## Mus musculus Calhm2, Calcium homeostasis modulator protein 2

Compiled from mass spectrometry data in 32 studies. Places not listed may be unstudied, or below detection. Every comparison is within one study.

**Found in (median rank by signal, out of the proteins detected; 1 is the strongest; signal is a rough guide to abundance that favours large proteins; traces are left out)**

  peritoneal macrophages | rank 2200 of 6800 (1 study)
  kidney glomerulus | rank 3400 of 8800 (1 study)
  cytotoxic T cells | rank 3300 of 6800 (2 studies, 3200 to 3300)
  splenic red pulp macrophages | rank 3600 of 6400 (1 study)
  marginal zone B cells | rank 3200 of 4900 (1 study)
  splenic marginal zone B cells | rank 3200 of 4900 (1 study)
  activated B cells | rank 4100 of 7800 (2 studies, 3800 to 4400)
  B cells | rank 3700 of 6000 (1 study)
  liver-recruited macrophages | rank 3200 of 4600 (1 study)
  mast cells | rank 3900 of 6600 (1 study)
  cultured microglia | rank 4100 of 7000 (1 study)
  spleen | rank 4700 of 8300 (3 studies, 4100 to 5300)
  lung | rank 4900 of 9100 (3 studies, 4300 to 5700)
  bone marrow-derived macrophages | rank 4100 of 6300 (3 studies, 3800 to 4600)
  thoracic aorta | rank 4700 of 7900 (1 study)
  BV-2 cells | rank 5000 of 8100 (1 study)
  IMG microglial cells | rank 5100 of 8100 (1 study)
  microglia | rank 5200 of 7400 (3 studies, 4800 to 6700)
  glomeruli | rank 6600 of 9700 (1 study)

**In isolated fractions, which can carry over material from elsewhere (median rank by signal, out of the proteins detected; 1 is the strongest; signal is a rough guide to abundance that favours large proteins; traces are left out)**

  M1 myeloid leukemia cells, cell surface | rank 190 of 800 (1 study)
  bone marrow, membranes | rank 2000 of 8500 (1 study)

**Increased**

  MYCi361 vs untreated, both activated, in primary B cells from mouse lymph nodes: 1.8x (n=3)
  FOXK1 overexpression vs empty vector, both activated with CD3/CD28 for 24 h, in primary CD4+ T cells from mice transduced with a Foxk1 vector vs primary CD4+ T cells from mice transduced with an empty vector: 1.7x (n=4)
  CD3/CD28 activation for 48 h vs non-stimulated, empty vector, in primary CD4+ T cells from mice transduced with an empty vector: 2x (n=4)
  CDAHFD vs regular chow, in liver of mice: 1.6x (n=6)
  IL-4 vs untreated, in cultured primary mouse mast cells: 1.6x (n=4)
  IgE and IL-4 vs untreated, in cultured primary mouse mast cells: 1.6x (n=4)

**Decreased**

  LPS + IL-4 stimulation vs naive, in primary B cells from mouse lymph nodes, activated in culture: 9.7x (n=3)
  activated vs naive, in primary B cells from mouse lymph nodes: 8x (n=3)
  LPS and IL-4 (24 h) vs naive, in CD19+ B cells sorted from lymph nodes of adult C57BL/6 mice: 5.6x (n=3)
  TLR9 ligand added vs none, in wild-type B cells stimulated with anti-IgM and anti-CD40, in splenic CD23+ B cells from mice, purified and stimulated in vitro: 2.5x (n=4)
  TLR9 ligand added vs none, in Rock1 knockout B cells stimulated with anti-IgM and anti-CD40, in splenic CD23+ B cells from mice, purified and stimulated in vitro: 2.6x (n=4)
  anti-CD40 (40 h) vs naive, in B cells purified from lymph nodes of adult C57BL/6 mice: 2.9x (n=3)
  anti-CD40 + IL-4 (40 h) vs naive, in B cells purified from lymph nodes of adult C57BL/6 mice: 15x (n=3)
  anti-IgM (40 h) vs naive, in B cells purified from lymph nodes of adult C57BL/6 mice: 4.6x (n=3)
  anti-IgM + anti-CD40 (40 h) vs naive, in B cells purified from lymph nodes of adult C57BL/6 mice: 7.1x (n=3); this study has 2 more such comparisons
  LPS (24 h) vs untreated, in wild type cells, in immortalized adult-derived mouse microglial (IMG) cells: 1.9x (n=3)
  LPS (24 h) vs untreated, in Kdm5b knockout cells, in immortalized adult-derived mouse microglial (IMG) cells: 1.7x (n=3)
  LPS (24 h) vs untreated, in immortalized mouse macrophages (wild type): 3x (n=3)
  Slc6a6 (TauT) knockout vs wild type, in Lin-negative leukemia stem cells sorted from spleens of leukemic mice: 1.6x (n=5)
  IFN-γ and LPS (24 h) vs untreated, in mouse RAW264.7 macrophage cell line: 5.8x (n=3, technical repeats)

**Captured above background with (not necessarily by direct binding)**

  hydroxylamine-treated vs no-hydroxylamine control, untreated cells, in acyl-biotin exchange pull-downs from immortalized mouse bone marrow-derived macrophages: quantified only in untreated HA+ (n=3)
  hydroxylamine-treated vs no-hydroxylamine control, LPS-stimulated cells, in acyl-biotin exchange pull-downs from immortalized mouse bone marrow-derived macrophages: quantified only in LPS HA+ (n=3)